HexCer 36:1;O3

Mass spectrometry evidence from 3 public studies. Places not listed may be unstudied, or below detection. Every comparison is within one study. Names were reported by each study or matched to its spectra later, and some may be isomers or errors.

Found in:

  head (Drosophila melanogaster) [1 study]
  brain (Mesocricetus auratus) [1 study]
  brain (Mus musculus) [1 study]